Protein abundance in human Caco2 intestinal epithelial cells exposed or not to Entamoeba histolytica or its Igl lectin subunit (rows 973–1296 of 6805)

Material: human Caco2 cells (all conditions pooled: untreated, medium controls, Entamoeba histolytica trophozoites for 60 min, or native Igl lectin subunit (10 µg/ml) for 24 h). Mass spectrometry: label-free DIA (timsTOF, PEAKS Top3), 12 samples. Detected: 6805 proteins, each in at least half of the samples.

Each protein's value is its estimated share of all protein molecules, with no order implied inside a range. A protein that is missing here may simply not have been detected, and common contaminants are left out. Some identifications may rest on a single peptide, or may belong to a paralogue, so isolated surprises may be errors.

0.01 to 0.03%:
AP2-associated protein kinase 1 (AAK1); Cholesterol transporter ABCA5 (ABCA5); Multidrug resistance-associated protein 1 (ABCC1); ATP-binding cassette sub-family F member 2 (ABCF2); 3-ketoacyl-CoA thiolase, mitochondrial (ACAA2); Short/branched chain specific acyl-CoA dehydrogenase, mitochondrial (ACADSB); Arf-GAP with coiled-coil, ANK repeat and PH domain-containing protein 2 (ACAP2); Cytoplasmic aconitate hydratase (ACO1); Alpha-adducin (ADD1); Proteasomal ubiquitin receptor ADRM1 (ADRM1); Guanidino acid hydrolase, mitochondrial (AGMAT); Anterior gradient protein 3 (AGR3); Aminoacyl tRNA synthase complex-interacting multifunctional protein 1 (AIMP1); Methylmalonate-semialdehyde/malonate-semialdehyde dehydrogenase [acylating], mitochondrial (ALDH6A1); RNA demethylase ALKBH5 (ALKBH5); AMP deaminase 2 (AMPD2); Ankyrin repeat and KH domain-containing protein 1 (ANKHD1); AP-2 complex subunit alpha-1 (AP2A1); Acylamino-acid-releasing enzyme (APEH); Coatomer subunit delta (ARCN1); ADP-ribosylation factor GTPase-activating protein 2 (ARFGAP2); Rho GTPase-activating protein 18 (ARHGAP18); Activating signal cointegrator 1 complex subunit 2 (ASCC2); Sodium/potassium-transporting ATPase subunit alpha-1 (ATP1A1); ATP synthase F(1) complex subunit alpha, mitochondrial (ATP5F1A).
ATP synthase F(1) complex subunit delta, mitochondrial (ATP5F1D); Serine/threonine-protein kinase ATR (ATR); BPTF-associated chromatin complex component 1 (BACC1); Cholinesterase (BCHE); Protein bicaudal C homolog 1 (BICC1); BRCA1-associated protein (BRAP); TATA-binding protein-associated factor 172 (BTAF1); BUD13 homolog (BUD13); eIF5-mimic protein 2 (BZW1); Complement component 1 Q subcomponent-binding protein, mitochondrial (C1QBP); Caldesmon (CALD1); Cullin-associated NEDD8-dissociated protein 1 (CAND1); Calpain small subunit 1 (CAPNS1); F-actin-capping protein subunit alpha-1 (CAPZA1); Coiled-coil domain-containing protein 18 (CCDC18); Coiled-coil domain-containing protein 186 (CCDC186); Cell division cycle protein 16 homolog (CDC16); Hsp90 co-chaperone Cdc37 (CDC37); Serine/threonine-protein kinase MRCK alpha (CDC42BPA); Parafibromin (CDC73); Cyclin-dependent kinase 12 (CDK12); CDK5 regulatory subunit-associated protein 2 (CDK5RAP2); CDKN2A-interacting protein (CDKN2AIP); CCAAT/enhancer-binding protein zeta (CEBPZ); Coiled-coil-helix-coiled-coil-helix domain-containing protein 2 (CHCHD2).
Anamorsin (CIAPIN1); Cap-specific mRNA (nucleoside-2'-O-)-methyltransferase 1 (CMTR1); COP9 signalosome complex subunit 3 (COPS3); COP9 signalosome complex subunit 7b (COPS7B); Cytochrome c oxidase copper chaperone (COX17); Copine-1 (CPNE1); Crk-like protein (CRKL); CTP synthase 2 (CTPS2); Dipeptidyl peptidase 1 (CTSC); CXXC-type zinc finger protein 1 (CXXC1); NADH-cytochrome b5 reductase 3 (CYB5R3); Disheveled-associated activator of morphogenesis 1 (DAAM1); Drebrin (DBN1); Drebrin-like protein (DBNL); N(G),N(G)-dimethylarginine dimethylaminohydrolase 1 (DDAH1); DNA damage-binding protein 2 (DDB2); Probable ATP-dependent RNA helicase DDX46 (DDX46); DENN domain-containing protein 5A (DENND5A); DNA fragmentation factor subunit alpha (DFFA); Diablo IAP-binding mitochondrial protein (DIABLO); Dynamin-1-like protein (DNM1L); Deoxynucleotidyltransferase terminal-interacting protein 2 (DNTTIP2); D-aminoacyl-tRNA deacylase 1 (DTD1); Dual specificity protein phosphatase 23 (DUSP23); Cytoplasmic dynein 1 intermediate chain 2 (DYNC1I2).
Cytoplasmic dynein 1 light intermediate chain 2 (DYNC1LI2); Dynein light chain roadblock-type 1 (DYNLRB1); Enhancer of mRNA-decapping protein 4 (EDC4); Eukaryotic elongation factor 2 kinase (EEF2K); Peroxisomal bifunctional enzyme (EHHADH); Eukaryotic translation initiation factor 2 subunit 1 (EIF2S1); Eukaryotic translation initiation factor 3 subunit B (EIF3B); Eukaryotic translation initiation factor 3 subunit D (EIF3D); Eukaryotic translation initiation factor 3 subunit J (EIF3J); Eukaryotic translation initiation factor 3 subunit M (EIF3M); Eukaryotic translation initiation factor 4B (EIF4B); Eukaryotic translation initiation factor 4E (EIF4E); Eukaryotic translation initiation factor 4 gamma 3 (EIF4G3); Eukaryotic translation initiation factor 5A-1-like (EIF5AL1); Elongin-B (ELOB); Gamma-enolase (ENO2); Bifunctional epoxide hydrolase 2 (EPHX2); Eukaryotic peptide chain release factor subunit 1 (ETF1); Exocyst complex component 3 (EXOC3); Protein FAM107B (FAM107B); Protein NOXP20 (FAM114A1); Constitutive coactivator of PPAR-gamma-like protein 1 (FAM120A); Phenylalanine--tRNA ligase alpha subunit (FARSA); F-box only protein 2 (FBXO2); Flap endonuclease 1 (FEN1).
Fermitin family homolog 2 (FERMT2); Four and a half LIM domains protein 2 (FHL2); Flotillin-1 (FLOT1); Fascin (FSCN1); Alpha-ketoglutarate-dependent dioxygenase FTO (FTO); Far upstream element-binding protein 1 (FUBP1); Transcriptional repressor p66-alpha (GATAD2A); Glutaryl-CoA dehydrogenase, mitochondrial (GCDH); Gem-associated protein 4 (GEMIN4); Elongation factor G, mitochondrial (GFM1); Glutaredoxin-related protein 5, mitochondrial (GLRX5); Cytokine-like nuclear factor N-PAC (GLYR1); Golgin subfamily A member 4 (GOLGA4); Glycerol-3-phosphate dehydrogenase, mitochondrial (GPD2); Glyoxylate reductase/hydroxypyruvate reductase (GRHPR); GRIP1-associated protein 1 (GRIPAP1); Glycogen synthase kinase-3 beta (GSK3B); General transcription factor 3C polypeptide 5 (GTF3C5); Putative GTP-binding protein 6 (GTPBP6); Histone H1.0 (H1-0); Histone H1.2 (H1-2); HBS1-like protein (HBS1L); Histone deacetylase 3 (HDAC3); HEAT repeat-containing protein 6 (HEATR6); Heme-binding protein 2 (HEBP2).
Probable E3 ubiquitin-protein ligase HECTD4 (HECTD4); Adenosine 5'-monophosphoramidase HINT2 (HINT2); Heterogeneous nuclear ribonucleoprotein A/B (HNRNPAB); Heterogeneous nuclear ribonucleoprotein L (HNRNPL); 4-hydroxyphenylpyruvate dioxygenase-like protein (HPDL); Peroxisomal multifunctional enzyme type 2 (HSD17B4); Hydroxysteroid dehydrogenase-like protein 2 (HSDL2); Basement membrane-specific heparan sulfate proteoglycan core protein (HSPG2); Isoleucine--tRNA ligase, mitochondrial (IARS2); Inhibitor of Bruton tyrosine kinase (IBTK); Immunoglobulin superfamily member 8 (IGSF8); Inositol monophosphatase 1 (IMPA1); Inosine-5'-monophosphate dehydrogenase 1 (IMPDH1); Importin-9 (IPO9); Inositol 1,4,5-trisphosphate-gated calcium channel ITPR3 (ITPR3); Intersectin-2 (ITSN2); Jupiter microtubule associated homolog 2 (JPT2); Lysine-specific histone demethylase 1A (KDM1A); Kinesin-like protein KIF11 (KIF11); Kinesin-like protein KIF21A (KIF21A); Kinesin-like protein KIF2A (KIF2A); Kinesin light chain 4 (KLC4); Kinetochore-associated protein 1 (KNTC1); Importin subunit alpha-1 (KPNA2); Importin subunit alpha-3 (KPNA4).
Endoribonuclease LACTB2 (LACTB2); Laminin subunit beta-2 (LAMB2); Laminin subunit gamma-1 (LAMC1); Leucine--tRNA ligase, cytoplasmic (LARS1); Lamin-B1 (LMNB1); Lon protease homolog, mitochondrial (LONP1); Low-density lipoprotein receptor-related protein 6 (LRP6); Lanosterol synthase (LSS); Acyl-protein thioesterase 1 (LYPLA1); Complex III assembly factor LYRM7 (LYRM7); Leucine zipper transcription factor-like protein 1 (LZTFL1); Cation-dependent mannose-6-phosphate receptor (M6PR); MARCKS-related protein (MARCKSL1); Methionine--tRNA ligase, cytoplasmic (MARS1); MAPK regulated corepressor interacting protein 2 (MCRIP2); Matrix metalloproteinase-15 (MMP15); Myosin phosphatase Rho-interacting protein (MPRIP); 3-mercaptopyruvate sulfurtransferase (MPST); Large ribosomal subunit protein mL65 (MRPS30); Small ribosomal subunit protein mS31 (MRPS31); Myeloid-derived growth factor (MYDGF); Myosin regulatory light polypeptide 9 (MYL9); Unconventional myosin-Vb (MYO5B); NEDD4-binding protein 1 (N4BP1); Nucleus accumbens-associated protein 1 (NACC1).
NAD kinase 2, mitochondrial (NADK2); Alpha-N-acetylgalactosaminidase (NAGA); N-acetyl-D-glucosamine kinase (NAGK); Condensin-2 complex subunit H2 (NCAPH2); Nck-associated protein 1 (NCKAP1); NADH dehydrogenase [ubiquinone] 1 alpha subcomplex subunit 12 (NDUFA12); Ribosome quality control complex subunit NEMF (NEMF); Nuclear factor of activated T-cells 5 (NFAT5); 60S ribosome subunit biogenesis protein NIP7 homolog (NIP7); NF-kappa-B-repressing factor (NKRF); Glycylpeptide N-tetradecanoyltransferase 1 (NMT1); Nucleolar complex protein 3 homolog (NOC3L); Non-POU domain-containing octamer-binding protein (NONO); Vesicle-fusing ATPase (NSF); NSFL1 cofactor p47 (NSFL1C); FMR1-interacting protein NUFIP2 (NUFIP2); Nuclear pore complex protein Nup214 (NUP214); Nucleoporin p58/p45 (NUP58); Nuclear RNA export factor 1 (NXF1); Centriole and centriolar satellite protein OFD1 (OFD1); InaD-like protein (PATJ); PAX3- and PAX7-binding protein 1 (PAXBP1); Protein-L-isoaspartate(D-aspartate) O-methyltransferase (PCMT1); PEST proteolytic signal-containing nuclear protein (PCNP); Ethanolamine-phosphate cytidylyltransferase (PCYT2).
28 kDa heat- and acid-stable phosphoprotein (PDAP1); Protein RRP5 homolog (PDCD11); Pyruvate dehydrogenase E1 component subunit alpha, somatic form, mitochondrial (PDHA1); Pyridoxal-dependent decarboxylase domain-containing protein 1 (PDXDC1); Putative pyridoxal-dependent decarboxylase domain-containing protein 2 (PDXDC2P); Pyridoxal kinase (PDXK); Phosphoribosylformylglycinamidine synthase (PFAS); Prefoldin subunit 2 (PFDN2); ATP-dependent 6-phosphofructokinase, muscle type (PFKM); 6-phosphogluconolactonase (PGLS); Phosphoacetylglucosamine mutase (PGM3); Prohibitin-2 (PHB2); Pleckstrin homology-like domain family B member 2 (PHLDB2); PH domain leucine-rich repeat-containing protein phosphatase 1 (PHLPP1); Phosphatidylinositol 3-kinase regulatory subunit alpha (PIK3R1); Plakophilin-3 (PKP3); Putative phospholipase B-like 2 (PLBD2); Pleckstrin-2 (PLEK2); Procollagen-lysine,2-oxoglutarate 5-dioxygenase 1 (PLOD1); Mitochondrial-processing peptidase subunit alpha (PMPCA); DNA polymerase epsilon subunit 3 (POLE3); DNA-directed RNA polymerase II subunit RPB1 (POLR2A); Putative beta-actin-like protein 3 (POTEKP); Phosphopantothenoylcysteine decarboxylase (PPCDC); Protein phosphatase 1G (PPM1G).
Palmitoyl-protein thioesterase 1 (PPT1); PR domain zinc finger protein 10 (PRDM10); Prolyl endopeptidase (PREP); Protein arginine N-methyltransferase 5 (PRMT5); Serine/threonine-protein kinase PRP4 homolog (PRP4K); Proteasome subunit alpha type-2 (PSMA2); Proteasome subunit beta type-2 (PSMB2); 26S proteasome regulatory subunit 8 (PSMC5); 26S proteasome non-ATPase regulatory subunit 12 (PSMD12); 26S proteasome non-ATPase regulatory subunit 14 (PSMD14); 26S proteasome non-ATPase regulatory subunit 7 (PSMD7); Proteasome activator complex subunit 2 (PSME2); tRNA pseudouridine(38/39) synthase (PUS3); Partner of Y14 and mago (PYM1); Ras-related protein Rab-34 (RAB34); Ras-related protein Rab-5A (RAB5A); Ran-binding protein 10 (RANBP10); E3 SUMO-protein ligase RanBP2 (RANBP2); Rap guanine nucleotide exchange factor 1 (RAPGEF1); RNA-binding protein 28 (RBM28); RNA-binding protein 3 (RBM3); Radixin (RDX); Telomere-associated protein RIF1 (RIF1); E3 ubiquitin-protein ligase RNF213 (RNF213); RNA polymerase II-associated protein 1 (RPAP1).
Large ribosomal subunit protein eL19 (RPL19); Large ribosomal subunit protein eL22 (RPL22); Large ribosomal subunit protein uL14 (RPL23); Large ribosomal subunit protein uL15 (RPL27A); Large ribosomal subunit protein eL28 (RPL28); Large ribosomal subunit protein eL31 (RPL31); Large ribosomal subunit protein eL34 (RPL34); Large ribosomal subunit protein eL43 (RPL37A); Small ribosomal subunit protein uS19 (RPS15); Ribosomal L1 domain-containing protein 1 (RSL1D1); RUN and FYVE domain-containing protein 1 (RUFY1); RuvB-like 1 (RUVBL1); Retinoic acid receptor RXR-beta (RXRB); SUMO-activating enzyme subunit 1 (SAE1); Histone deacetylase complex subunit SAP18 (SAP18); Stearoyl-CoA desaturase (SCD); Protein SEC13 homolog (SEC13); Methanethiol oxidase (SELENBP1); Selenide, water dikinase 1 (SEPHS1); Septin-9 (SEPTIN9); Splicing factor 3B subunit 1 (SF3B1); SH2B adapter protein 1 (SH2B1); Paired amphipathic helix protein Sin3a (SIN3A); SWI/SNF complex subunit SMARCC2 (SMARCC2); Nonsense-mediated mRNA decay factor SMG7 (SMG7).
Synaptosomal-associated protein 23 (SNAP23); Synaptosomal-associated protein 29 (SNAP29); SNW domain-containing protein 1 (SNW1); Msx2-interacting protein (SPEN); Succinate--CoA ligase [ADP-forming] subunit beta, mitochondrial (SUCLA2); Succinate--CoA ligase [GDP-forming] subunit beta, mitochondrial (SUCLG2); Switch-associated protein 70 (SWAP70); Transgelin (TAGLN); Antigen peptide transporter 1 (TAP1); Threonine--tRNA ligase, mitochondrial (TARS2); TBC1 domain family member 24 (TBC1D24); TBC1 domain family member 5 (TBC1D5); FAST kinase domain-containing protein 4 (TBRG4); Protein TFG (TFG); Threonine synthase-like 1 (THNSL1); Talin-1 (TLN1); Transmembrane 9 superfamily member 4 (TM9SF4); DNA topoisomerase 1 (TOP1); Quinone oxidoreductase PIG3 (TP53I3); E3 ubiquitin-protein ligase TRIM56 (TRIM56); Cdc42-interacting protein 4 (TRIP10); Pre-rRNA-processing protein TSR1 homolog (TSR1); Tetratricopeptide repeat protein 14 (TTC14); Tetratricopeptide repeat protein 33 (TTC33); Tubulin monoglutamylase TTLL4 (TTLL4).
Tubulin alpha-1C chain (TUBA1C); Gamma-tubulin complex component 3 (TUBGCP3); Alpha-taxilin (TXLNA); Thioredoxin domain-containing protein 12 (TXNDC12); Thioredoxin domain-containing protein 17 (TXNDC17); Thioredoxin-like protein 1 (TXNL1); SUMO-conjugating enzyme UBC9 (UBE2I); UBX domain-containing protein 1 (UBXN1); Ubiquitin carboxyl-terminal hydrolase 39 (USP39); Protein VAC14 homolog (VAC14); Vasodilator-stimulated phosphoprotein (VASP); Non-selective voltage-gated ion channel VDAC1 (VDAC1); Vacuolar protein-sorting-associated protein 25 (VPS25); Serine/threonine-protein kinase WNK1 (WNK1); Xaa-Pro aminopeptidase 1 (XPNPEP1); Exportin-5 (XPO5); 5'-3' exoribonuclease 2 (XRN2); Transcriptional coactivator YAP1 (YAP1); Tyrosine--tRNA ligase, cytoplasmic (YARS1); Y-box-binding protein 3 (YBX3); Zinc finger CCCH domain-containing protein 11A (ZC3H11A); Zinc finger CCHC domain-containing protein 8 (ZCCHC8); Zinc finger RNA-binding protein (ZFR); Zinc finger protein ZPR1 (ZPR1).